**Homo sapiens CBX2, Chromobox protein homolog 2**

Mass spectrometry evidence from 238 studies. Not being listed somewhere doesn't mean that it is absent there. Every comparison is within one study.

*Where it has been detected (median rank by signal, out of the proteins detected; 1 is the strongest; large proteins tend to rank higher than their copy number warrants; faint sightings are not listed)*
- D283 Med cells — rank 750 of 9600 (1 study)
- embryoid bodies — rank 980 of 7200 (1 study)
- stem cell-derived cerebral organoids — rank 1400 of 5600 (1 study)
- neural progenitor cells — rank 1700 of 7300 (3 studies, 1500 to 2100)
- embryonic stem cells — rank 1700 of 7200 (5 studies, 1200 to 3800)
- Flp-In T-REx 293 cells — rank 2100 of 8300 (1 study)
- iPSC-derived neuronal cells — rank 2000 of 7600 (1 study)
- hESC-derived organoids — rank 2000 of 7200 (1 study)
- induced pluripotent stem cells — rank 2600 of 7700 (14 studies, middle half 1900 to 3000)
- CD4+ T cells — rank 2500 of 7700 (1 study)
- SEM cells — rank 2600 of 8100 (1 study)
- MAST109 cells — rank 2800 of 8700 (1 study)
- telencephalic organoids — rank 2300 of 5900 (1 study)
- GP2d cells — rank 2400 of 6200 (1 study)
- SUM159PT cells — rank 2500 of 6800 (2 studies, 2400 to 2600)
- iPSC-derived neurons — rank 2500 of 6300 (2 studies, 2200 to 2800)
- T-ALL cells — rank 2700 of 7500 (1 study)
- MOLT-4 cells — rank 2400 of 5600 (2 studies, 2300 to 2500)
- double-positive cells — rank 2600 of 5800 (1 study)
- JJN-3 cells — rank 3200 of 8400 (1 study)
- COR-L24 cells — rank 3300 of 8500 (1 study)
- NALM-6 cells — rank 3300 of 8100 (1 study)
- Mast97 cells — rank 3500 of 8700 (1 study)
- CD34+ hematopoietic stem/progenitor cells — rank 3100 of 7000 (1 study)
- iPSC-derived cardiac cells — rank 3100 of 6800 (1 study)
- KCNR cells — rank 3600 of 8700 (1 study)
- diffuse intrinsic pontine glioma cells — rank 2200 of 3300 (1 study)
- KYSE-270 cells — rank 3500 of 8300 (1 study)
- RKO cells — rank 3300 of 7000 (3 studies, 3000 to 5000)
- SH-SY5Y cells — rank 3400 of 7500 (11 studies, middle half 2700 to 4400)
- pancreatic cancer cells — rank 2500 of 4000 (1 study)
- cerebral organoids — rank 3400 of 7200 (2 studies, 3200 to 3600)
- neural stem cells — rank 3700 of 8400 (2 studies, 2800 to 4600)
- KBM-7 cells — rank 3600 of 7500 (1 study)
- LPS141 cells — rank 3400 of 6600 (1 study)
- HEK293T cells — rank 3500 of 6700 (22 studies, middle half 2600 to 4300)
- U1 cells (Homo sapiens with Human immunodeficiency virus 1) — rank 3400 of 6400 (1 study)
- HEK293T cells (Homo sapiens with Severe acute respiratory syndrome coronavirus 2) — rank 3100 of 5200 (1 study)
- Kasumi-1 cells — rank 3100 of 5200 (2 studies, 2300 to 3900)
- U937 cells — rank 3500 of 6400 (3 studies, 2400 to 3600)
- U2OS cells — rank 3800 of 7700 (6 studies, 2500 to 5900)
- mobilized peripheral blood CD34+ cells — rank 4000 of 8300 (1 study)
- LM2 cells — rank 3800 of 7400 (1 study)
- iPSC-derived midbrain progenitor cells — rank 3600 of 6700 (1 study)
- MEG-01 cells — rank 3800 of 7400 (1 study)
- NCI-H660 cells — rank 4300 of 9500 (1 study)
- tumor — rank 3500 of 6200 (1 study)
- SK-MEL-28 cells — rank 4600 of 11000 (1 study)
- KG-1 cells — rank 3400 of 6000 (1 study)
- medulloblastoma — rank 4000 of 7700 (2 studies, 3400 to 4500)
- neurons — rank 3400 of 5800 (1 study)
- K029A cells — rank 3600 of 6300 (1 study)
- induced neurons — rank 4000 of 7800 (2 studies, 2400 to 5700)
- foreskin fibroblasts — rank 3900 of 7200 (1 study)
- Merkel cell carcinoma xenograft tumor (Homo sapiens with Mus musculus) — rank 4800 of 11000 (1 study)
- Huh7 cells (Homo sapiens with MERS coronavirus) — rank 3900 of 6900 (1 study)
- SW620 cells — rank 4000 of 6800 (1 study)
- pluripotent stem cells — rank 3600 of 5600 (1 study)
- A2780 cells — rank 4200 of 7600 (2 studies, 3600 to 4800)
- NCI-H929 cells — rank 4500 of 8500 (1 study)
- 1321N1 cells — rank 5100 of 11000 (1 study)
- T-REx-293 cells — rank 4600 of 8900 (1 study)
- 293T cells (Homo sapiens with Severe acute respiratory syndrome coronavirus 2) — rank 4300 of 7600 (1 study)
- 293T cells — rank 4300 of 7600 (1 study)
- TEX cells — rank 4100 of 6800 (1 study)
- MCF7 cells — rank 4500 of 8200 (4 studies, 3600 to 5100)
- KG-1a cells — rank 3800 of 6000 (1 study)
- medulloblastoma tumor — rank 4500 of 8300 (1 study)
- BT-549 cells — rank 4300 of 7500 (1 study)
- HEK293 cells — rank 4300 of 7200 (19 studies, middle half 3400 to 4600)
- iPSC-derived neural cells — rank 4600 of 8300 (1 study)
- MDA-MB-231 cells — rank 4400 of 7700 (3 studies, 4300 to 5300)
- HUVEC — rank 4700 of 8500 (1 study)
- HT-29 cells — rank 4200 of 6800 (1 study)
- Huh7 cells — rank 4500 of 7600 (5 studies, 3900 to 6800)
- lentoid bodies — rank 4800 of 8700 (1 study)
- Flp-In 293 cells — rank 4500 of 7700 (1 study)
- trophectoderm-like cells — rank 4800 of 8600 (1 study)
- Huh7 cells (Homo sapiens with Severe acute respiratory syndrome coronavirus 2) — rank 4500 of 7600 (1 study)
- cancer cell lines — rank 4400 of 7300 (1 study)
- SK-N-BE(2) cells (Homo sapiens with Human alphaherpesvirus 3) — rank 3900 of 5600 (1 study)
- LP-1 cells — rank 4700 of 8100 (1 study)
- ME-1 cells — rank 4000 of 5800 (1 study)
- brain endothelial cells — rank 4900 of 8500 (1 study)
- SK-N-BE(2) cells — rank 4300 of 6600 (2 studies, 3400 to 5200)
- A375 cells — rank 4900 of 8500 (2 studies, 4700 to 5000)
- K562 cells — rank 4700 of 7500 (10 studies, middle half 4000 to 5000)
- HCT116 cells — rank 4900 of 8300 (6 studies, 3800 to 5500)
- PSN1 cells — rank 5100 of 8900 (1 study)
- KM12SM cells — rank 4500 of 6700 (1 study)
- Jurkat cells — rank 4800 of 7600 (4 studies, 4100 to 5500)
- PC-3 cells — rank 5000 of 8300 (2 studies, 4800 to 5100)
- HAP1 cells — rank 4600 of 7100 (7 studies, 2200 to 6000)
- lung endothelial cells — rank 5100 of 8500 (1 study)
- leukemic stem/progenitor cells — rank 4900 of 7800 (1 study)
- lymphoma cell lines — rank 5200 of 9100 (1 study)
- kidney endothelial cells — rank 5100 of 8500 (1 study)
- QBI-293 cells — rank 4600 of 7000 (1 study)
- fibroblasts (Homo sapiens with Human betaherpesvirus 5) — rank 4600 of 6900 (1 study)
- HEK293 Flp-In cells — rank 5100 of 8400 (1 study)
- KM12 cells — rank 4500 of 6700 (1 study)
- SW480 cells — rank 4600 of 6900 (1 study)
- mesenchymal stem cells — rank 4800 of 7500 (1 study)
- prostate cancer cells — rank 5200 of 8400 (2 studies, 4300 to 6000)
- aortic endothelial cells — rank 5300 of 8600 (1 study)
- OPM-2 cells — rank 5300 of 8100 (1 study)
- BE(2)-C cells — rank 5000 of 7400 (1 study)
- MDA-MB-468 cells — rank 5600 of 8800 (2 studies, 4600 to 6700)
- iPSC-derived dopaminergic neurons — rank 5700 of 8800 (1 study)
- LNCaP cells — rank 5700 of 8800 (1 study)
- BT-20 cells — rank 5500 of 8100 (1 study)
- cardiac endothelial cells — rank 5600 of 8400 (1 study)
- blood outgrowth endothelial cells — rank 5700 of 8300 (1 study)
- LS180 cells — rank 6700 of 11000 (1 study)

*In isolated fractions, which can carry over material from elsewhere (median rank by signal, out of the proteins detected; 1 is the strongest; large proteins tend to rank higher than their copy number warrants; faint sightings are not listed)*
- Huh7 cells, nucleus — rank 440 of 4200 (1 study)
- HEK293 cells, chromatin — rank 1200 of 4500 (1 study)

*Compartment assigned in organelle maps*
- nucleus — U2OS cells, NCI-H1975 cells, HEK293 cells
- nucleus, including speckles — HCC827 cells, MCF7 cells
- chromatin — U2OS cells

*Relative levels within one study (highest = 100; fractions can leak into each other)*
- autonomic ganglia cancer cell lines 100, bone cancer cell lines 78, soft tissue cancer cell lines 54, liver cancer cell lines 50, down to thyroid cancer cells 16
- HCC1187 cells 100, SK-BR-3 cells 66, HCC1569 cells 58, LCC2 cells 43, down to HCC1937 cells 32
- MDA-MB-157 cells 100, CAL-51 cells 61, MCF7 cells 57, T47D cells 55, down to HCC1419 cells 42
- embryoid bodies 100, induced pluripotent stem cells 89, foreskin fibroblasts 23
- induced pluripotent stem cells 100, RKO cells 41, HT-29 cells 29
- embryonic stem cells 100, embryoid bodies 79, foreskin fibroblasts 33
- embryonic stem cells 100, embryoid bodies 47, foreskin fibroblasts 32
- NALL-1 cells 100, 697 cells 93, COG-LL-402h cells 86, Kasumi-9 cells 86, down to COG-LL-356h cells 27
- COR-L24 cells 100, KYSE-270 cells 81, TT cells 2, SU.86.86 cells 2
- induced pluripotent stem cells 100, HUVEC 11, iPSC-derived endothelial cells 3
- HEK293T cells 100, U2OS cells 66, HCT116 cells 44, RPE1 cells 19
- fractions of neural stem cells: nucleus 100, whole 22, cytosol 9

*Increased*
- crude chromatin fraction of human HEK293 cells | heat shock vs control | 1.8x (n=3)
- crude chromatin fraction of human HEK293 cells | heat shock followed by recovery vs control | 1.5x (n=3)
- human HEK293T cells | chronic heat stress 39 °C for 1 day vs 37 °C, wild type | 1.5x (n=3)
- human HEK293T cells | cPDS vs untreated | 1.9x (n=5)
- human HMC3 microglial cells | Torin2 (24 h) vs DMSO | 1.6x (n=3)
- day-12 induced neurons derived from human H9 embryonic stem cells | Torin vs untreated, in quintuple ER-phagy receptor knockout | 1.3x (n=3)
- human induced pluripotent stem cells 201B7 vs human dermal fibroblasts HDF1388 in culture | iPSC 201B7 vs parental dermal fibroblasts | quantified only in iPSC (n=3)
- early-stage non-small cell lung cancer tumours | large cell neuroendocrine carcinoma vs adenocarcinoma | 1.4x (n=10)
- human MCF7 breast cancer cells | long-term estrogen-deprived (LTED) vs parental, both serum-starved and unstimulated | 1.7x (n=3)
- human MKL-1 Merkel cell carcinoma cells | TA shRNA knockdown vs wild type (10 days) | 2.1x (n=3)
- human OCI-Ly8 diffuse large B cell lymphoma cells | DOT1L inhibitor vs DMSO | 1.8x (n=4)
- human RD embryonal rhabdomyosarcoma cells | STAU1 knockdown vs control | 2.7x (n=3)
- human SH-SY5Y neuroblastoma cells | differentiated vs undifferentiated, wild type | 2x (n=3)

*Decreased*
- human A375 melanoma cells | vemurafenib (24 h) vs untreated | 1.6x (n=3)
- human A375 melanoma cells | riboflavin-deficient vs 1 µM riboflavin medium, 144 h | 1.7x (n=5)
- BRAF-inhibitor-resistant human A375R melanoma cells selected with PLX4032 vs human A375 melanoma cells | BRAF-inhibitor-resistant A375R vs parental A375, both DMSO-treated | 1.9x (n=4)
- chromatin fraction of human BLaER1 cells | 24 h after induction vs uninduced, both DMSO vehicle | 2.8x (n=3)
- 10-week cortical organoids differentiated from human induced pluripotent stem cells vs human induced pluripotent stem cells (UCLiOO017-A-1 line) | cortical organoids (IDMA medium) vs undifferentiated iPSCs | quantified only in iPSC (n=3)
- cultured human cells | covalent PIN1 inhibitor CL41 vs DMSO | 1.4x (n=2)
- cultured human cells | FBL knockdown vs scrambled control, 96 h | 1.4x (n=3)
- human neural stem cells differentiated in culture for 14 days vs human neural stem cells in culture | 14 days of differentiation (PBS) vs undifferentiated | 1.6x (n=3)
- embryoid bodies differentiated from human HS980 embryonic stem cells vs human HS980 embryonic stem cells | embryoid body differentiation vs undifferentiated stem cells | 2.1x (n=3)
- FACS-sorted erythroid cells from in vitro differentiation of human CD34+ hematopoietic stem and progenitor cells | polychromatophilic stage vs late basophilic stage | 1.7x (n=4)
- human EW-7 Ewing sarcoma cells with doxycycline-inducible EWSR1-FLI1 shRNA | doxycycline-induced EWSR1-FLI1 knockdown vs untreated | 2.3x (n=3)
- human HEK293 wild-type cells | hypoxia (1% O2, 1 week) vs normoxia (21% O2) | 1.9x (n=3)
- FBXO31-knockout human HEK293T cells carrying Shield-1-inducible DD-FLAG-FBXO31 | FBXO31 D334N vs wild-type FBXO31, both induced with Shield-1 for 12 h | 2.3x (n=3)
- human HEK293T cells | miR-34a vs negative control siRNA | 1.3x (n=5)
- human HEK293T cells | cysteine-free medium vs complete medium (24 h) | 1.6x (n=4)
- human HEK293T cells | MG132 vs DMSO in complete medium | 1.7x (n=4)
- human HEK293T cells | MG132 vs DMSO in cysteine-free medium | 1.9x (n=4)
- human HT29 colorectal cancer cells | PHD2 and GSTP1 double knockout vs control | 2.7x (n=3)
- NP-40-insoluble fraction of human IMR90 lung fibroblasts | replicative senescent vs proliferative | quantified only in Proliferative (n=4)
- NP-40-insoluble fraction of human IMR90 lung fibroblasts | replicative senescent vs proliferative, both ATP-supplemented | 3.2x (n=4)
- proliferative early-passage human IMR90 lung fibroblasts | Inflachromene (5 days) vs untreated | quantified only in untreated (n=3)
- proliferative early-passage human IMR90 lung fibroblasts | DMAG-17 (3 days) vs untreated | 2.1x (n=3)
- proliferative early-passage human IMR90 lung fibroblasts | serum starvation (0.01% FBS, 1 day) vs complete medium | 2.3x (n=3)
- human IMR90 lung fibroblasts | replicative senescence vs proliferative | 1.8x (n=4)
- human IMR90 lung fibroblasts | replicative senescence vs proliferative, both treated with 8 uM Bortezomib for 4 h | 2.1x (n=4)
- human hiPSC-derived Ngn2-induced neurons vs human hiPSCs | Ngn2-induced neurons (18 days) vs hiPSCs | 4.2x (n=2)
- human iPSC-derived NGN2-induced glial-free excitatory neurons (igNeurons) differentiated from iPSCs | day 40 neurons vs undifferentiated iPSCs | quantified only in iPSC day 0 (n=3)
- human iPSC-derived cells carrying doxycycline-inducible NGN2, cultured feeder-free | day 7 of neuronal induction vs undifferentiated iPSCs | 9x (n=3)
- human iPSC-derived cells carrying doxycycline-inducible NGN2, cultured feeder-free | day 14 of neuronal induction vs undifferentiated iPSCs | 6.2x (n=3)
- human iPSC-derived cardiomyocytes | day 60 vs day 5 of maturation, wild type | 6.6x (n=3)
- human iPSC-derived endothelial cells vs human induced pluripotent stem cells | iPSC-derived endothelial cells (day 21) vs undifferentiated iPSCs | 34x (n=3)
- human induced pluripotent stem cells differentiated into keratinocytes in culture | day 17 of differentiation vs day 0 | 6.8x (n=5)
- human KOLF2.1J iPSCs differentiated into neurons in culture | day 7 of neuronal differentiation vs undifferentiated iPSCs | 2x (n=5)
- human KOLF2.1J iPSCs differentiated into neurons in culture | day 10 of neuronal differentiation vs undifferentiated iPSCs | 4.2x (n=5)
- human KOLF2.1J iPSCs differentiated into neurons in culture | day 14 of neuronal differentiation vs undifferentiated iPSCs | 6.2x (n=5)
- human KOLF2.1J iPSCs differentiated into neurons in culture | day 21 of neuronal differentiation vs undifferentiated iPSCs | 6.2x (n=5)
- human KOLF2.1J iPSCs differentiated into neurons in culture | day 28 of neuronal differentiation vs undifferentiated iPSCs | 7.5x (n=5)
- human iPSC-derived (KOLF2.1J) neurons differentiated for 21 days | HSV-1 (MOI 0.1, 5 days) vs mock infection | quantified only in mock 5 d (n=3)
- human Ff-I01 iPSCs differentiated into hepatocyte-like cells in 2D culture | day 4 of differentiation vs day 0 iPSCs | 2x (n=2)
- human Ff-I01 iPSCs differentiated into hepatocyte-like cells in 2D culture | day 17 of differentiation vs day 0 iPSCs | 8.9x (n=2)
- chronically BRAF-inhibitor adapted human K029A melanoma cells | pitavastatin (24 h) vs DMSO, in LacZ-expressing cells | 1.5x (n=3)
- human LNCaP cells | compound T (48 h) vs DMSO | 2.3x (n=3)
- human LUHMES cells differentiated towards neurons in culture | day 15 of differentiation vs day 0, wild type | 1.5x (n=3)
- human MCF7 breast cancer cells | STARD7 shRNA knockdown vs control shRNA | quantified only in control (n=3)
- human MCF7 breast cancer cells | tamoxifen-resistant (TAMR) vs parental, both serum-starved and unstimulated | 2.7x (n=3)
- human MCF7 breast cancer cells | tamoxifen-resistant (TAMR) cells with 4-hydroxytamoxifen vs parental cells in normal medium | 1.5x (n=3)
- human MDA-MB-231 breast cancer cells | palbociclib (7 days) vs DMSO, in serum-containing medium | 2.1x (n=2)
- human MDA-MB-231 breast cancer cells | palbociclib (7 days) vs DMSO, serum-free medium for the last 24 h | 2x (n=3)
- human MHH-ES-1 Ewing sarcoma cells with doxycycline-inducible EWSR1-FLI1 shRNA | doxycycline-induced EWSR1-FLI1 knockdown vs untreated | 2x (n=3)
- human NCI-H1944 lung adenocarcinoma cells | IFN-γ (48 h) vs no IFN-γ, both with PTP4A1 siRNA | 1.8x (n=3)
- human NCI-H660 cells | compound T (48 h) vs DMSO | 2.1x (n=3)
- human OMM2.5 uveal melanoma cells expressing Cas9 with a doxycycline-inducible CDS2 sgRNA | doxycycline-induced CDS2 knockout vs DMSO vehicle | 2x (n=3)
- human PaTu-8902 pancreatic cancer cells | 5 uM brequinar (7 days) vs DMSO | 1.6x (n=3)
- human ReNcell neural stem cells differentiated into neurons | day 3 vs day 0 of neuronal induction, 2D culture | 1.8x (n=2)
- human ReNcell neural stem cells differentiated into neurons | day 8 vs day 0 of neuronal induction, 2D culture | 2.3x (n=2)
- human ReNcell neural stem cells differentiated into neurons | day 18 vs day 0 of neuronal induction, 2D culture | 2.3x (n=2)
- human SH-SY5Y neuroblastoma cells | retinoic acid in 10% FBS for 6 days vs undifferentiated | 1.5x (n=3)
- human SH-SY5Y neuroblastoma cells | retinoic acid then retinoic acid plus TPA in 10% FBS for 6 days vs undifferentiated | 1.7x (n=3)
- human SH-SY5Y neuroblastoma cells | differentiation for 10 days vs undifferentiated, wild type | 1.6x (n=3)
- human SW1222 colorectal cancer cells | hypoxia vs normoxia, both at pH 6.4 | 3x (n=3)
- human SW1222 colorectal cancer cells | acidic pH 6.4 vs pH 7.4, both in hypoxia | 2.3x (n=3)
- intact dorsal forebrain-enriched telencephalic organoids grown from human H9 embryonic stem cells | day 60 vs day 40 | 1.8x (n=3)
- intact dorsal forebrain-enriched telencephalic organoids grown from human H9 embryonic stem cells | day 90 vs day 60 | 1.3x (n=3)
- human U2OS osteosarcoma cells | Nutlin-3a (24 h) vs DMSO, in parental cells | 1.5x (n=10)
- human U2OS osteosarcoma cells | Nutlin-3a (24 h) vs DMSO, in RFX7 knock-out cells | 1.5x (n=10)
- chromatin fraction of human U2OS cells | H2O2 (60 min) vs untreated | 1.5x (n=4)
- human VL-17A cells (HepG2 derivative overexpressing alcohol dehydrogenase and CYP2E1) | 100 mM ethanol for 48 h vs untreated | 1.6x (n=5)
- human WaGa Merkel cell carcinoma cells | TA shRNA knockdown vs no knockdown, both with doxycycline for 9 days | 2.1x (n=3)

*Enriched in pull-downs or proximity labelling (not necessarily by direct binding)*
- nuclear extract pull-downs from human diffuse midline glioma cells | CBX2 pull-down vs parental control | 600x (n=3)
- anti-FLAG pull-downs from human DU145 cells | SpCas9-Flag pull-down vs negative control pull-down | quantified only in SpCas9-Flag (n=3)
- anti-RING1B pull-downs from human fibroblasts vs anti-IgG pull-downs from human fibroblasts | RING1B pull-down vs IgG control, cycling cells | quantified only in Cycling RING1B (n=3)
- anti-RING1B pull-downs from human fibroblasts vs anti-IgG pull-downs from human fibroblasts | RING1B pull-down vs IgG control, quiescent cells | quantified only in Quiescent RING1B (n=3)
- BioID streptavidin pull-downs of BirA*-GR from human Flp-In T-REx 293 cells vs streptavidin pull-downs of BirA* control from human Flp-In T-REx 293 cells | BirA*-GR pull-down vs BirA* alone, both with dexamethasone | 35x (n=2)
- anti-FLAG pull-downs from human Flp-In T-REx HEK293 cells inducibly expressing V5-FLAG-tagged GCase or empty vector | wild-type GCase pull-down vs empty vector control | 5.7x (n=2)
- anti-FLAG pull-downs from human Flp-In T-REx HEK293 cells inducibly expressing V5-FLAG-tagged GCase or empty vector | E326K GCase pull-down vs empty vector control | 7.3x (n=2)
- anti-FLAG pull-downs from human Flp-In T-REx HEK293 cells inducibly expressing V5-FLAG-tagged GCase or empty vector | L444P GCase pull-down vs empty vector control | 5.5x (n=2)
- streptavidin pull-downs from human HEK293 cells | EHMT2-BirA*Flag pull-down vs BirA*Flag alone | quantified only in EHMT2 BioID (n=3)
- streptavidin pull-downs from human HEK293 cells | BirA*Flag-tLT330 pull-down vs BirA*Flag alone | 3.5x (n=3)
- human HEK293T cells, nucleus proximity-labeling samples | BmTyr with Cu labeling vs untransfected | quantified only in BmTyr Cu (n=3)
- streptavidin pull-downs of biotinylated proteins from human HEK293T cells | N-terminal BirA-PAX3-FOXO1 proximity labelling vs BirA alone | 2.3x (n=4)
- BioID streptavidin pull-downs from human HEK293T cells | TRMT112-BirA* pull-down vs eGFP-BirA* | quantified only in TRMT112 WT (n=5)
- streptavidin pull-downs of biotinylated proteins from human HEK293T cells expressing miniTurbo fusions | MAFG miniTurbo pull-down (DMSO) vs NLS-miniTurbo control | quantified only in MAFG DMSO (n=2)
- anti-HA pull-downs from FBXO31-knockout human HEK293T cells expressing HA-FBXO31(ΔF-box, D334N) vs FBXO31-knockout human HEK293T cells without HA-tagged bait, anti-HA pull-downs | HA-FBXO31(ΔF-box, D334N) pull-down vs no-bait control, untreated cells | 2x (n=3)
- streptavidin pull-downs of biotinylated proteins from live human HEK293T cells expressing APEX2 constructs | APEX2-lamin A fusion vs free APEX2 | 2.5x (n=4)
- human NCI-H69 small cell lung cancer cells | EZH2 ProtA-TurboID vs IgG control, after DMSO | 3.7x (n=3)

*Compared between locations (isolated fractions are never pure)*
- Homo sapiens cultured cells | nucleus vs cytoplasm in mock-infected cells | quantified only in mock nucleus (n=4)
- Homo sapiens | fibroblasts vs iPSCs | 3.6x lower (n=3)
- Homo sapiens | foreskin fibroblasts vs H9 embryonic stem cells | 2.9x lower (n=3)
- Homo sapiens | foreskin fibroblasts vs HS980 embryonic stem cells | 3.2x lower (n=3)
- Homo sapiens HEK293F cells | nuclear fraction vs cytoplasmic fraction | quantified only in nucleus input (n=4)
- Homo sapiens | HT-29 cells vs iPSCs | 3.5x lower (n=3)
- Homo sapiens | HUVECs vs iPSCs | 9.2x lower (n=3)
- Homo sapiens | hiPS cells vs HEK293 cells, both carrying inducible KRAB-dCas9 | 3.1x higher (n=3)
- human neural stem cells | nucleus vs whole cell input | 4.1x higher (n=4)
- human neural stem cells | nucleus vs cytosol | 9.1x higher (n=4)
- Homo sapiens | hSYN1::dTomato+ neurons vs SOX2::EGFP+ progenitors at day 40 | 2.8x lower (n=3)
- Homo sapiens | hSYN1::dTomato+ neurons vs SOX2::EGFP+ progenitors at day 60 | 2.9x lower (n=3)
- Homo sapiens | hSYN1::dTomato+ neurons vs SOX2::EGFP+ progenitors at day 90 | 2.4x lower (n=3)
- Homo sapiens | hSYN1::dTomato+ neurons vs SOX2::EGFP+ progenitors at day 120 | 2.6x lower (n=3)
- Homo sapiens | RKO cells vs iPSCs | 2.4x lower (n=3)

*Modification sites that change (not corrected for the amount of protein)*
- K145 acetylation (Q14781): human HAP1 cells | MS-275 (3 µM, 24 h) vs untreated | 2x higher (n=3)
- K427 acetylation (Q14781): human HAP1 cells | HDAC3 knockout with catalytically inactive HDAC3 vs wild type | 1.3x higher (n=3)
- S302 phosphorylation (Q14781): human pluripotent stem cells differentiating into cerebral organoids | 8 days vs 0 min of differentiation | 1.5x lower (n=4)
- S442 phosphorylation (Q14781): human NCI-H358 lung cancer cells | MRTX1257 (24 h) vs DMSO | 1.5x lower (n=4)
- S88 phosphorylation (Q14781): human RPE-1 retinal pigment epithelial cells | DYRK1A(WT)-SFB overexpression vs parental | 1.6x higher (n=4)
- S88 phosphorylation (Q14781): human RPE-1 retinal pigment epithelial cells | kinase-dead DYRK1A(K188R)-SFB vs wild-type DYRK1A-SFB overexpression | 1.6x lower (n=4)
- T436 phosphorylation (Q14781): human MIA PaCa-2 pancreatic cancer cells | MRTX1257 (24 h) vs DMSO | 1.7x lower (n=4)
- T84 and/or S90 phosphorylation (Q14781): human RPE-1 retinal pigment epithelial cells | DYRK1A(WT)-SFB overexpression vs parental | 1.6x higher (n=4)
- T84 and/or S90 phosphorylation (Q14781): human RPE-1 retinal pigment epithelial cells | kinase-dead DYRK1A(K188R)-SFB vs wild-type DYRK1A-SFB overexpression | 1.7x lower (n=4)